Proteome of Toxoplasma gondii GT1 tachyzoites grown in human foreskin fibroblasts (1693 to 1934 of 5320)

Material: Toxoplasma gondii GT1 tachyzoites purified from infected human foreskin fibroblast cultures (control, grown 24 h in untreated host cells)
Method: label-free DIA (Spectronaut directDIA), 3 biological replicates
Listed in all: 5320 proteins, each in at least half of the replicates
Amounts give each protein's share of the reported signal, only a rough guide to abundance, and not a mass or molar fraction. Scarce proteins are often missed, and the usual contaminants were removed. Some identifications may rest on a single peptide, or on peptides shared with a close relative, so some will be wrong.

TGGT1_269620 (hypothetical protein): 53 ppm; TGGT1_217220 (zinc finger, C3HC4 type (RING finger) domain-containing protein): 53 ppm; TGGT1_236270 (hypothetical protein): 53 ppm; TGGT1_248890 (actin-like protein ALP3b): 53 ppm; TGGT1_230220 (hypothetical protein): 53 ppm; TGGT1_280800: 53 ppm; TGGT1_222210 (SPFH domain / Band 7 family protein): 53 ppm; TGGT1_215350 (hypothetical protein): 53 ppm; TGGT1_314540 (hypothetical protein): 53 ppm; TGGT1_321520 (hypothetical protein): 53 ppm; TGGT1_309950 (NLE (NUC135) domain-containing protein): 53 ppm; TGGT1_208400B (hypothetical protein): 53 ppm; TGGT1_316180 (hypothetical protein): 53 ppm; TGGT1_255240 (hypothetical protein): 53 ppm; TGGT1_218590 (protein phosphatase 2C domain-containing protein): 53 ppm; TGGT1_309220 (GTPase activating protein for Arf protein): 52 ppm; TGGT1_246730 (hypothetical protein): 52 ppm; TGGT1_234310 (hypothetical protein): 52 ppm; TGGT1_320030 (hypothetical protein): 52 ppm; TGGT1_311680 (FUN14 family protein): 52 ppm; TGGT1_277030 (putative isoleucyl-tRNA synthetase): 52 ppm; TGGT1_219682 (putative pyruvate dehydrogenase kinase): 52 ppm; TGGT1_210360 (DEAD (Asp-Glu-Ala-Asp) box polypeptide 41 family protein): 52 ppm; TGGT1_267660 (hypothetical protein): 52 ppm; TGGT1_287170 (hypothetical protein): 52 ppm.
TGGT1_216020 (peptidase family c78 protein): 52 ppm; TGGT1_252500 (polo kinase): 52 ppm; TGGT1_231000 (START domain-containing protein): 52 ppm; TGGT1_243390 (hypothetical protein): 52 ppm; TGGT1_315150 (putative eukaryotic initiation factor-4E): 52 ppm; TGGT1_243620 (hypothetical protein): 52 ppm; TGGT1_258080 (hypothetical protein): 52 ppm; TGGT1_247300 (hypothetical protein): 52 ppm; TGGT1_263440 (hypothetical protein): 52 ppm; TGGT1_225880 (UDP-glucose 4-epimerase): 52 ppm; TGGT1_252210 (pentatricopeptide repeat domain-containing protein): 52 ppm; TGGT1_294630 (hypothetical protein): 52 ppm; TGGT1_203170 (OB-fold nucleic acid binding domain-containing protein): 52 ppm; TGGT1_311410 (putative M phase phosphoprotein MPP10): 52 ppm; TGGT1_214760 (erythronate-4-phosphate dehydrogenase domain-containing protein): 51 ppm; TGGT1_238400 (endonuclease/exonuclease/phosphatase domain-containing protein): 51 ppm; TGGT1_249300 (hypothetical protein): 51 ppm; TGGT1_222430 (HECT-domain (ubiquitin-transferase) domain-containing protein): 51 ppm; TGGT1_263750 (hypothetical protein): 51 ppm; TGGT1_272630 (putative U6 snRNA-associated Sm family protein LSm8): 51 ppm; TGGT1_318460 (P-type ATPase of unknown pump specificity (type V) protein): 51 ppm; TGGT1_232380 (WD domain, G-beta repeat-containing protein): 51 ppm; TGGT1_260810 (hypothetical protein): 51 ppm; TGGT1_209890 (hypothetical protein): 51 ppm; TGGT1_269770 (WD domain, G-beta repeat-containing protein): 51 ppm.
TGGT1_242790B (putative trichohyalin): 51 ppm; TGGT1_289360 (hypothetical protein): 51 ppm; TGGT1_226020 (transporter, major facilitator family protein): 51 ppm; TGGT1_233340 (hypothetical protein): 51 ppm; TGGT1_265260 (hypothetical protein): 51 ppm; TGGT1_269900 (WD domain, G-beta repeat-containing protein): 51 ppm; TGGT1_226860 (SAG-related sequence SRS67): 51 ppm; TGGT1_226950 (IgA-specific metalloendopeptidase): 51 ppm; TGGT1_203970 (dolichyl-diphosphooligosaccharide--protein glycosyltransferase): 51 ppm; TGGT1_229690 (putative autophagy-related protein 7 atg7): 51 ppm; TGGT1_290678 (hypothetical protein): 51 ppm; TGGT1_310290 (regulator of chromosome condensation (RCC1) repeat-containing protein): 50 ppm; TGGT1_219690 (hypothetical protein): 50 ppm; TGGT1_282070 (hypothetical protein): 50 ppm; TGGT1_212090 (hypothetical protein): 50 ppm; TGGT1_207450 (DNA segment, Chr 10, Wayne State University 52, expressed family protein): 50 ppm; TGGT1_243690 (hypothetical protein): 50 ppm; TGGT1_238150 (hypothetical protein): 50 ppm; TGGT1_294560 (rhoptry kinase family protein ROP37 (incomplete catalytic triad)): 50 ppm; TGGT1_228750 (calcium dependent protein kinase CDPK7): 50 ppm; TGGT1_239800 (hypothetical protein): 50 ppm; TGGT1_227610 (hypothetical protein): 50 ppm; TGGT1_299060 (sodium/hydrogen exchanger NHE2): 50 ppm; TGGT1_265220 (co-chaperone GrpE protein): 50 ppm; TGGT1_224280 (CPSF A subunit region protein): 50 ppm.
TGGT1_273930 (DNA topoisomerase domain-containing protein): 50 ppm; TGGT1_220250 (Nucleotide-sensitive chloride conductance regulator (ICln) protein): 50 ppm; TGGT1_236080 (replication factor-a protein 1 (rpa1) subfamily protein): 49 ppm; TGGT1_273850 (hypothetical protein): 49 ppm; TGGT1_288245 (hypothetical protein): 49 ppm; TGGT1_226440 (SWI2/SNF2-containing protein RAD16): 49 ppm; TGGT1_306220 (hypothetical protein): 49 ppm; TGGT1_271760 (seryl-tRNA synthetase (SerRS2)): 49 ppm; TGGT1_204080 (histidine acid phosphatase superfamily protein): 49 ppm; TGGT1_304970 (putative cell-cycle-associated protein kinase CDK): 49 ppm; TGGT1_219150 (zinc finger, zz type domain-containing protein): 49 ppm; TGGT1_240570 (hypothetical protein): 49 ppm; TGGT1_289080 (HEAT repeat-containing protein): 49 ppm; TGGT1_262390 (TLD protein): 49 ppm; TGGT1_270780 (DNA-directed RNA polymerase II RPB6): 49 ppm; TGGT1_275350 (TBC domain-containing protein): 49 ppm; TGGT1_215230 (RNA recognition motif-containing protein): 49 ppm; TGGT1_285200 (cleavage and polyadenylation specifity factor protein): 49 ppm; TGGT1_275680 (hypothetical protein): 49 ppm; TGGT1_272030A (kelch repeat-containing protein): 49 ppm; TGGT1_228080 (dihydrouridine synthase (dus) protein): 49 ppm; TGGT1_319730 (YOU2 family C2C2 zinc finger protein): 49 ppm; TGGT1_304500 (hypothetical protein): 49 ppm; TGGT1_224330 (proteasome activator pa28 beta subunit protein): 48 ppm; TGGT1_208540 (DEAD/DEAH box helicase domain-containing protein): 48 ppm.
TGGT1_218840 (mutS domain protein): 48 ppm; TGGT1_270220 (hypothetical protein): 48 ppm; TGGT1_223020 (coproporphyrinogen III oxidase): 48 ppm; TGGT1_277510 (cytoplasmic dynein intermediate chain): 48 ppm; TGGT1_275750 (putative small nuclear ribonucleoprotein E): 48 ppm; TGGT1_213400 (zinc finger (CCCH type) motif-containing protein): 48 ppm; TGGT1_224210 (hypothetical protein): 48 ppm; TGGT1_259690 (orotidine-5-phosphate decarboxylase/orotate phosphoribosyltransferase): 48 ppm; TGGT1_313580 (cytochrome b5 family heme/steroid binding domain-containing protein): 48 ppm; TGGT1_286160B (non-specific serine/threonine protein kinase): 48 ppm; TGGT1_222350 (hypothetical protein): 48 ppm; TGGT1_291600 (gamma interferon inducible lysosomal thiol reductase (GILT) protein): 48 ppm; TGGT1_320690 (putative gamma-soluble NSF attachment protein): 48 ppm; TGGT1_310190 (PIK3R4 kinase-related protein (incomplete catalytic triad)): 48 ppm; TGGT1_253880 (GNS1/SUR4 family protein): 48 ppm; TGGT1_201130 (rhoptry kinase family protein ROP33): 48 ppm; TGGT1_293190 (endonuclease/exonuclease/phosphatase family protein): 48 ppm; TGGT1_297160 (hypothetical protein): 48 ppm; TGGT1_240700 (ubiquitin family protein): 48 ppm; TGGT1_315740 (SAG-related sequence SRS54): 48 ppm; TGGT1_223000 (dynein light chain DLC): 48 ppm; TGGT1_249360 (RED family protein): 48 ppm; TGGT1_243600 (acetyltransferase, GNAT family protein): 47 ppm; TGGT1_264080 (acyl carrier protein ACP): 47 ppm; TGGT1_273110 (SAG-related sequence SRS30D): 47 ppm.
TGGT1_245610 (hypothetical protein): 47 ppm; TGGT1_297520 (proteophosphoglycan PPG1): 47 ppm; TGGT1_285660B (DEAD/DEAH box helicase domain-containing protein): 47 ppm; TGGT1_255510 (ankyrin repeat-containing protein): 47 ppm; TGGT1_225870 (hypothetical protein): 47 ppm; TGGT1_227320 (hypothetical protein): 47 ppm; TGGT1_309200 (zinc finger (CCCH type) motif-containing protein): 47 ppm; TGGT1_252420 (histone arginine methyltransferase PRMT3): 47 ppm; TGGT1_263000 (Beige/BEACH domain-containing protein): 47 ppm; TGGT1_247500 (acyl-CoA dehydrogenase, middle domain-containing protein): 47 ppm; TGGT1_223910 (acyltransferase domain-containing protein): 47 ppm; TGGT1_232030 (hypothetical protein): 47 ppm; TGGT1_313690 (Sel1 repeat-containing protein): 47 ppm; TGGT1_241150 (hypothetical protein): 47 ppm; TGGT1_270010 (hypothetical protein): 47 ppm; TGGT1_288000 (hypothetical protein): 47 ppm; TGGT1_209870 (HAD hydrolase, family IIA protein): 47 ppm; TGGT1_278960 (hypothetical protein): 47 ppm; TGGT1_275990 (hypothetical protein): 47 ppm; TGGT1_247670 (ribulose-phosphate 3 epimerase family protein): 47 ppm; TGGT1_225000 (hypothetical protein): 46 ppm; TGGT1_219080 (putative edge expressed protein): 46 ppm; TGGT1_281400 (phosphofructokinase domain-containing protein): 46 ppm; TGGT1_305910 (hypothetical protein): 46 ppm; TGGT1_213890 (Myb family DNA-binding domain-containing protein): 46 ppm.
TGGT1_316255 (hypothetical protein): 46 ppm; TGGT1_244020 (activator of hsp90 atpase 1 family protein): 46 ppm; TGGT1_289940 (uroporphyrinogen decarboxylase): 46 ppm; TGGT1_293740 (hypothetical protein): 46 ppm; TGGT1_230400 (hypothetical protein): 46 ppm; TGGT1_305010 (putative pre-mRNA branch site protein p14): 46 ppm; TGGT1_278440 (putative SWI2/SNF2 Brahma): 46 ppm; TGGT1_241880 (3'5'-cyclic nucleotide phosphodiesterase domain-containing protein): 46 ppm; TGGT1_219790A (pre-mRNA processing factor PRP3): 46 ppm; TGGT1_226810 (histone lysine methyltransferase SET1): 46 ppm; TGGT1_310060 (small nuclease): 46 ppm; TGGT1_300060 (signal peptidase subunit protein): 46 ppm; TGGT1_319720 (hypothetical protein): 46 ppm; TGGT1_261430 (hypothetical protein): 46 ppm; TGGT1_254365 (phosphatidate cytidylyltransferase): 46 ppm; TGGT1_262935 (hypothetical protein): 45 ppm; TGGT1_212880 (surface antigen repeat-containing protein): 45 ppm; TGGT1_312990 (DEAD/DEAH box ATP-dependent RNA helicase): 45 ppm; TGGT1_226068 (DnaJ domain-containing protein): 45 ppm; TGGT1_319550 (putative membrane protein C17G8.08c): 45 ppm; TGGT1_247390 (ATPase, AAA family protein): 45 ppm; TGGT1_258540 (phosphoglycerate mutase family protein): 45 ppm; TGGT1_268330 (hypothetical protein): 45 ppm; TGGT1_270560 (peptidyl-prolyl cis-trans isomerase family 1): 45 ppm; TGGT1_308040 (ZPR1 zinc finger domain-containing protein): 45 ppm.
TGGT1_239680 (hypothetical protein): 45 ppm; TGGT1_264000 (aldehyde dehydrogenase): 45 ppm; TGGT1_314080 (hypothetical protein): 45 ppm; TGGT1_311750 (mago binding protein): 45 ppm; TGGT1_248320 (carrier superfamily protein): 45 ppm; TGGT1_222000 (brix domain-containing protein): 45 ppm; TGGT1_310310 (WD domain, G-beta repeat-containing protein): 45 ppm; TGGT1_262640 (Cg8 family protein): 45 ppm; TGGT1_209108 (hypothetical protein): 45 ppm; TGGT1_218530 (proteasome-interacting thioredoxin domain-containing protein): 45 ppm; TGGT1_242890 (hypothetical protein): 45 ppm; TGGT1_304660 (prostaglandin-E synthase): 45 ppm; TGGT1_297960A (rhoptry neck protein RON6): 44 ppm; TGGT1_272695 (hypothetical protein): 44 ppm; TGGT1_316660 (cullin family protein): 44 ppm; TGGT1_275310 (hypothetical protein): 44 ppm; TGGT1_253040 (actin-related protein ARP4A): 44 ppm; TGGT1_252490 (putative vacuolar protein sorting 29): 44 ppm; TGGT1_228200 (vacuolar (h+)-atpase g subunit protein): 44 ppm; TGGT1_242570 (hypothetical protein): 44 ppm; TGGT1_254210 (RNA recognition motif-containing protein): 44 ppm; TGGT1_265020 (putative arabinogalactan protein): 44 ppm; TGGT1_222850 (stress responsive a/b barrel domain-containing protein): 44 ppm; TGGT1_272640 (putative eukaryotic initiation factor-2B, epsilon subunit): 44 ppm; TGGT1_226400 (lipoic acid synthase LIPA): 44 ppm.
TGGT1_266090 (hypothetical protein): 44 ppm; TGGT1_312640 (hypothetical protein): 44 ppm; TGGT1_213310 (hypothetical protein): 44 ppm; TGGT1_306000 (AP2 domain transcription factor AP2IX-8): 44 ppm; TGGT1_319640 (hypothetical protein): 44 ppm; TGGT1_255320 (mRNA turnover 4 (MRT4) family protein): 44 ppm; TGGT1_316530 (putative myosin heavy chain): 44 ppm; TGGT1_306895 (hypothetical protein): 44 ppm; TGGT1_310600 (heat shock factor binding protein 1 protein): 44 ppm; TGGT1_246970 (3'-5' exonuclease domain-containing protein): 44 ppm; TGGT1_291590 (hypothetical protein): 43 ppm; TGGT1_359190 (leucine rich repeat protein): 43 ppm; TGGT1_254120 (putative autophagy-related protein 8 atg8): 43 ppm; TGGT1_230010 (hypothetical protein): 43 ppm; TGGT1_233890 (hypothetical protein): 43 ppm; TGGT1_227900 (AP2 domain transcription factor AP2X-1): 43 ppm; TGGT1_251950 (ribosomal protein l7/l12 c-terminal domain-containing protein): 43 ppm; TGGT1_297830 (hypothetical protein): 43 ppm; TGGT1_316680 (RNA pseudouridine synthase superfamily protein): 43 ppm; TGGT1_292235 (hypothetical protein): 43 ppm; TGGT1_257560 (WD domain, G-beta repeat-containing protein): 43 ppm; TGGT1_311500 (ThiF family protein): 43 ppm; TGGT1_220890 (hypothetical protein): 43 ppm; TGGT1_297690 (hypothetical protein): 43 ppm; TGGT1_231590 (SGS domain-containing protein): 43 ppm.
TGGT1_223760 (hypothetical protein): 43 ppm; TGGT1_245640 (hypothetical protein): 43 ppm; TGGT1_312490 (hypothetical protein): 43 ppm; TGGT1_227290 (histone deacetylase HDAC3): 43 ppm; TGGT1_249630 (glutathione S-transferase, N-terminal domain-containing protein): 43 ppm; TGGT1_293230 (hypothetical protein): 43 ppm; TGGT1_264020 (hypothetical protein): 43 ppm; TGGT1_254610 (Tim10/DDP family zinc finger superfamily protein): 42 ppm; TGGT1_218720 (calcium-dependent protein kinase CDPK6): 42 ppm; TGGT1_249680 (RNA polymerase II associated Paf1 complex component PAF1): 42 ppm; TGGT1_289620 (cathepsin CPC1): 42 ppm; TGGT1_217480 (hypothetical protein): 42 ppm; TGGT1_237520 (hypothetical protein): 42 ppm; TGGT1_219190 (nuclear movement protein domain containing protein): 42 ppm; TGGT1_229490 (tetratricopeptide repeat-containing protein): 42 ppm; TGGT1_305770 (ABC transporter, ATP-binding domain-containing protein): 42 ppm; TGGT1_289550 (WD domain, G-beta repeat-containing protein): 42 ppm.